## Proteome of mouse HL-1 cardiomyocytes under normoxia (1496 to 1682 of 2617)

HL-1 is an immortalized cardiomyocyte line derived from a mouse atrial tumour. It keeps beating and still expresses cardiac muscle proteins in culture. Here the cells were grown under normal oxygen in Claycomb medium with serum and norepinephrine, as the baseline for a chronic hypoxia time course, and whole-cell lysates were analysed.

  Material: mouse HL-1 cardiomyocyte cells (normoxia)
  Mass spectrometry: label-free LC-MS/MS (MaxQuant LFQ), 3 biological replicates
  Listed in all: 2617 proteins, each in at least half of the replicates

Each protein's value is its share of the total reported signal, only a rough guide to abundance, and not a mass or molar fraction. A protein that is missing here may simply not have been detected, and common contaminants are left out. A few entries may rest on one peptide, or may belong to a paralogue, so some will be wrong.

rank	gene	accession	name	abundance (ppm)
1496	Vps26a	P40336	Vacuolar protein sorting-associated protein 26A	26
1497	Specc1	Q5SXY1	Cytospin-B	26
1498	Nup214	Q80U93	Nuclear pore complex protein Nup214	26
1499	Cotl1	Q9CQI6	Coactosin-like protein	26
1500	Parp9	Q8CAS9	Protein mono-ADP-ribosyltransferase PARP9	26
1501	Commd3	Q63829	COMM domain-containing protein 3	26
1502	Gng10	Q9CXP8	Guanine nucleotide-binding protein G(I)/G(S)/G(O) subunit gamma-10	26
1503	Ppic	P30412	Peptidyl-prolyl cis-trans isomerase C	26
1504	Ftsj3	Q9DBE9	pre-rRNA 2'-O-ribose RNA methyltransferase FTSJ3	26
1505	Bltp3b	A2RSJ4	Bridge-like lipid transfer protein family member 3B	25
1506	Iars2	Q8BIJ6	Isoleucine--tRNA ligase, mitochondrial	25
1507	H3-3a/H3-5	P84244	Histone H3.3	25
1508	Plxnb2	B2RXS4	Plexin-B2	25
1509	Epha2/Ephb1/Epha4/…	Q03145	Ephrin type-A receptor 2	25
1510	Septin6	Q9R1T4	Septin-6	25
1511	Clip1	Q922J3	CAP-Gly domain-containing linker protein 1	25
1512	Srp9	P49962	Signal recognition particle 9 kDa protein	25
1513	Btf3l4	Q9CQH7	Transcription factor BTF3 homolog 4	25
1514	Pdxk	Q8K183	Pyridoxal kinase	25
1515	RTRAF	Q9CQE8	RNA transcription, translation and transport factor protein	25
1516	Fkbp8	O35465	Peptidyl-prolyl cis-trans isomerase FKBP8	25
1517	Srprb	P47758	Signal recognition particle receptor subunit beta	25
1518	Macroh2a1	Q9QZQ8	Core histone macro-H2A.1	25
1519	Cdk11b/Ptk6	P24788	Cyclin-dependent kinase 11B	25
1520	Cnpy2	Q9QXT0	Protein canopy homolog 2	25
1521	Lig1	P37913	DNA ligase 1	25
1522	Acot13	Q9CQR4	Acyl-coenzyme A thioesterase 13	25
1523	Lsm3	P62311	U6 snRNA-associated Sm-like protein LSm3	25
1524	Ly6c1/Ly6c2	P0CW02	Lymphocyte antigen 6C1	25
1525	Rnmt	Q9D0L8	mRNA cap guanine-N(7) methyltransferase	25
1526	Ppp1cc	P63087	Serine/threonine-protein phosphatase PP1-gamma catalytic subunit	25
1527	Nherf1	P70441	Na(+)/H(+) exchange regulatory cofactor NHE-RF1	25
1528	Drap1	Q9D6N5	Dr1-associated corepressor	25
1529	Serpinb1a/Serpinb1b/Serpinb1c	Q9D154	Leukocyte elastase inhibitor A	25
1530	Dhx29	Q6PGC1	ATP-dependent RNA helicase DHX29	25
1531	Lamc1	P02468	Laminin subunit gamma-1	25
1532	Hpcal1/Hpca	P62748	Hippocalcin-like protein 1	24
1533	Rps5	P97461	Small ribosomal subunit protein uS7	24
1534	Ahsa2	Q8N9S3	Activator of 90 kDa heat shock protein ATPase homolog 2	24
1535	Fdx1	P46656	Adrenodoxin, mitochondrial	24
1536	Ppfibp1/Ppfibp2	Q8C8U0	Liprin-beta-1	24
1537	Ilf2	Q9CXY6	Interleukin enhancer-binding factor 2	24
1538	Cdh13	Q9WTR5	Cadherin-13	24
1539	Msh2	P43247	DNA mismatch repair protein Msh2	24
1540	Cops5	O35864	COP9 signalosome complex subunit 5	24
1541	Pabpc4	Q91YZ8	Polyadenylate-binding protein	24
1542	Fbll1	Q80WS3	RNA 2'-O-methyltransferase FBLL1	24
1543	Trip10	Q8CJ53	Cdc42-interacting protein 4	24
1544	Mob1b/Mob1a	Q8BPB0	MOB kinase activator 1B	24
1545	Slc2a1	P17809	Solute carrier family 2, facilitated glucose transporter member 1	24
1546	Nif3l1	Q9EQ80	NIF3-like protein 1	24
1547	Fam114a1	Q9D281	Protein Noxp20	24
1548	Txlna	Q6PAM1	Alpha-taxilin	24
1549	Srrm1	Q52KI8	Serine/arginine repetitive matrix protein 1	24
1550	Pgm2	Q7TSV4	Phosphopentomutase	23
1551	Bpnt1	Q9Z0S1	3'(2'),5'-bisphosphate nucleotidase 1	23
1552	Col1a2	Q01149	Collagen alpha-2(I) chain	23
1553	Gar1	Q9CY66	H/ACA ribonucleoprotein complex subunit 1	23
1554	RtcA	Q9D7H3	RNA 3'-terminal phosphate cyclase	23
1555	Dnajc10	Q9DC23	DnaJ homolog subfamily C member 10	23
1556	Cwc15	Q9JHS9	Spliceosome-associated protein CWC15 homolog	23
1557	Rpl39	P62892	Large ribosomal subunit protein eL39	23
1558	Grcc10	O35127	Protein C10	23
1559	Ythdf2	Q91YT7	YTH domain-containing family protein 2	23
1560	Snrpg	P62309	Small nuclear ribonucleoprotein G	23
1561	Ndufb4	Q9CQC7	NADH dehydrogenase [ubiquinone] 1 beta subcomplex subunit 4	23
1562	Ctdp1	Q7TSG2	RNA polymerase II subunit A C-terminal domain phosphatase	23
1563	Nid1/Nid2	P10493	Nidogen-1	23
1564	Stx12	Q9ER00	Syntaxin-12	23
1565	Capzb	P47757	F-actin-capping protein subunit beta	23
1566	Impact	O55091	Protein IMPACT	23
1567	Srbd1	Q497V5	S1 RNA-binding domain-containing protein 1	23
1568	Arln	Q99M08	Sarcoplasmic/endoplasmic reticulum calcium ATPase regulator ARLN	23
1569	Gorasp2	Q99JX3	Golgi reassembly-stacking protein 2	23
1570	Mbd3	Q9Z2D8	Methyl-CpG-binding domain protein 3	23
1571	Trappc3	O55013	Trafficking protein particle complex subunit 3	23
1572	Wasf2	Q8BH43	Actin-binding protein WASF2	22
1573	Timm8b	P62077	Mitochondrial import inner membrane translocase subunit Tim8 B	22
1574	Rragc/Rragd	Q99K70	Ras-related GTP-binding protein C	22
1575	Clic4	Q9QYB1	Chloride intracellular channel protein 4	22
1576	Gfpt1/Gfpt2	P47856	Glutamine--fructose-6-phosphate aminotransferase [isomerizing] 1	22
1577	Grwd1	Q810D6	Glutamate-rich WD repeat-containing protein 1	22
1578	Arpc1a	Q9R0Q6	Actin-related protein 2/3 complex subunit 1A	22
1579	Zng1	Q8VEH6	Zinc-regulated GTPase metalloprotein activator 1	22
1580	Acbd3	Q8BMP6	Golgi resident protein GCP60	22
1581	Nfkb1	P25799	Nuclear factor NF-kappa-B p105 subunit	22
1582	Mrpl46	Q9EQI8	Large ribosomal subunit protein mL46	22
1583	Pip4p2	Q9CZX7	Type 2 phosphatidylinositol 4,5-bisphosphate 4-phosphatase	22
1584	Stbd1	Q8C7E7	Starch-binding domain-containing protein 1	22
1585	Nt5c	Q9JM14	5'(3')-deoxyribonucleotidase, cytosolic type	22
1586	Dync1li2	Q6PDL0	Cytoplasmic dynein 1 light intermediate chain 2	22
1587	Decr1	Q9CQ62	2,4-dienoyl-CoA reductase [(3E)-enoyl-CoA-producing], mitochondrial	22
1588	Gsdmd	Q9D8T2	Gasdermin-D	22
1589	Baiap2l1	Q9DBJ3	BAR/IMD domain-containing adapter protein 2-like 1	22
1590	Tbcd	Q8BYA0	Tubulin-specific chaperone D	22
1591	Faf2	Q3TDN2	FAS-associated factor 2	22
1592	Ssr1	Q9CY50	Translocon-associated protein subunit alpha	22
1593	Nle1	Q8VEJ4	Notchless protein homolog 1	22
1594	Uap1l1	Q3TW96	UDP-N-acetylhexosamine pyrophosphorylase-like protein 1	22
1595	Rcn2	Q8BP92	Reticulocalbin-2	22
1596	Cox7c	P17665	Cytochrome c oxidase subunit 7C, mitochondrial	21
1597	Yap1	P46938	Transcriptional coactivator YAP1	21
1598	Eif2b2	Q99LD9	Translation initiation factor eIF2B subunit beta	21
1599	Ergic1	Q9DC16	Endoplasmic reticulum-Golgi intermediate compartment protein 1	21
1600	Ppp1r2	Q9DCL8	Protein phosphatase inhibitor 2	21
1601	Ecsit	Q9QZH6	Evolutionarily conserved signaling intermediate in Toll pathway, mitochondrial	21
1602	Glrx5	Q80Y14	Glutaredoxin-related protein 5, mitochondrial	21
1603	Gtf2i	Q9ESZ8	General transcription factor II-I	21
1604	Huwe1	Q7TMY8	E3 ubiquitin-protein ligase HUWE1	21
1605	Prpf6	Q91YR7	Pre-mRNA-processing factor 6	21
1606	Acad9	Q8JZN5	Complex I assembly factor ACAD9, mitochondrial	21
1607	Rnf20	Q5DTM8	E3 ubiquitin-protein ligase BRE1A	21
1608	Flot1	O08917	Flotillin-1	21
1609	Fam162a	Q9D6U8	Protein FAM162A	21
1610	Trnt1	Q8K1J6	CCA tRNA nucleotidyltransferase 1, mitochondrial	21
1611	Mob4	Q6PEB6	MOB-like protein phocein	21
1612	Lbr	Q3U9G9	Delta(14)-sterol reductase LBR	21
1613	Plscr1	Q9JJ00	Phospholipid scramblase 1	21
1614	Aacs	Q9D2R0	Acetoacetyl-CoA synthetase	21
1615	Cyb5a	P56395	Cytochrome b5	21
1616	Tma7	Q8K003	Translation machinery-associated protein 7	20
1617	Rnf114	Q9ET26	E3 ubiquitin-protein ligase RNF114	20
1618	Dnaja2	Q9QYJ0	DnaJ homolog subfamily A member 2	20
1619	Ppp5c	Q60676	Serine/threonine-protein phosphatase 5	20
1620	Arfgap3	Q9D8S3	ADP-ribosylation factor GTPase-activating protein 3	20
1621	Hdac2	P70288	Histone deacetylase 2	20
1622	Mindy1	Q76LS9	Ubiquitin carboxyl-terminal hydrolase MINDY-1	20
1623	Lrrc47	Q505F5	Leucine-rich repeat-containing protein 47	20
1624	Polr2e	Q80UW8	DNA-directed RNA polymerases I, II, and III subunit RPABC1	20
1625	Capg	P24452	Macrophage-capping protein	20
1626	Smtn	Q921U8	Smoothelin	20
1627	Akap8	Q9DBR0	A-kinase anchor protein 8	20
1628	Sacm1l	Q9EP69	Phosphatidylinositol-3-phosphatase SAC1	20
1629	Polr1d	P97304	DNA-directed RNA polymerases I and III subunit RPAC2	20
1630	Xrn2	Q9DBR1	5'-3' exoribonuclease 2	20
1631	Otud4	B2RRE7	OTU domain-containing protein 4	20
1632	Dstn	Q9R0P5	Destrin	20
1633	Trmt112	Q9DCG9	Multifunctional methyltransferase subunit TRM112-like protein	20
1634	Ech1	O35459	Delta(3,5)-Delta(2,4)-dienoyl-CoA isomerase, mitochondrial	20
1635	Irf2bp2	E9Q1P8	Interferon regulatory factor 2-binding protein 2	20
1636	Unc119b/Unc119	Q8C4B4	Protein unc-119 homolog B	20
1637	Rhog	P84096	Rho-related GTP-binding protein RhoG	20
1638	Dkc1	Q9ESX5	H/ACA ribonucleoprotein complex subunit DKC1	19
1639	Lrpap1	P55302	Alpha-2-macroglobulin receptor-associated protein	19
1640	Picalm/Snap91	Q7M6Y3	Phosphatidylinositol-binding clathrin assembly protein	19
1641	Cbr2	P08074	Carbonyl reductase [NADPH] 2	19
1642	Shmt1	P50431	Serine hydroxymethyltransferase, cytosolic	19
1643	Adh7	Q64437	All-trans-retinol dehydrogenase [NAD(+)] ADH7	19
1644	Cox7a2l	Q61387	Cytochrome c oxidase subunit 7A2-like, mitochondrial	19
1645	Agl	A0A0G2JGI9	Glycogen debranching enzyme	19
1646	Atp6v0d1	P51863	V-type proton ATPase subunit d 1	19
1647	Smndc1	Q8BGT7	Survival of motor neuron-related-splicing factor 30	19
1648	Scrn1	Q9CZC8	Secernin-1	19
1649	Psmf1	Q8BHL8	Proteasome inhibitor PI31 subunit	19
1650	Iqgap3	F8VQ29	IQ motif containing GTPase activating protein 3	19
1651	Apol9b	Q8C7I4	Apolipoprotein L 9b	19
1652	Polr2m	A0A3B2WBC6	Polymerase (RNA) II (DNA directed) polypeptide M	19
1653	Lin7c/Lin7a	O88952	Protein lin-7 homolog C	19
1654	Nup37	Q9CWU9	Nucleoporin Nup37	19
1655	Lamtor1	Q9CQ22	Ragulator complex protein LAMTOR1	19
1656	Atp6v1e1/Atp6v1e2	P50518	V-type proton ATPase subunit E 1	19
1657	Bnip3l	Q9Z2F7	BCL2/adenovirus E1B 19 kDa protein-interacting protein 3-like	19
1658	Pqbp1	Q91VJ5	Polyglutamine-binding protein 1	19
1659	Usp7	Q6A4J8	Ubiquitin carboxyl-terminal hydrolase 7	19
1660	Blvrb	Q923D2	Flavin reductase (NADPH)	19
1661	Eno2	P17183	Gamma-enolase	19
1662	Cmpk2	Q3U5Q7	UMP-CMP kinase 2, mitochondrial	19
1663	Trappc8	A0A286YCX6	Trafficking protein particle complex 8	19
1664	Stat2	Q9WVL2	Signal transducer and activator of transcription 2	19
1665	Nop10	Q9CQS2	H/ACA ribonucleoprotein complex subunit 3	19
1666	Kif4	P33174	Chromosome-associated kinesin KIF4	18
1667	Ttc4	Q8R3H9	Tetratricopeptide repeat protein 4	18
1668	Fbxo6	Q9QZN4	F-box only protein 6	18
1669	Lox	P28301	Protein-lysine 6-oxidase	18
1670	Mrps34	Q9JIK9	Small ribosomal subunit protein mS34	18
1671	Bola2	Q8BGS2	BolA-like protein 2	18
1672	Lamtor5	Q9D1L9	Ragulator complex protein LAMTOR5	18
1673	Hmgn5	Q9JL35	High mobility group nucleosome-binding domain-containing protein 5	18
1674	Hypk	Q9CR41	Huntingtin-interacting protein K	18
1675	Hccs	P53702	Holocytochrome c-type synthase	18
1676	Creld2	Q9CYA0	Protein disulfide isomerase Creld2	18
1677	Nek7/Nek6	Q9ES74	Serine/threonine-protein kinase Nek7	18
1678	Gclm	O09172	Glutamate--cysteine ligase regulatory subunit	18
1679	Psmd10	Q9Z2X2	26S proteasome non-ATPase regulatory subunit 10	18
1680	Rbpj/Rbpjl	P31266	Recombining binding protein suppressor of hairless	18
1681	Eif2b4	Q61749	Translation initiation factor eIF2B subunit delta	18
1682	Cbfb	Q08024	Core-binding factor subunit beta	18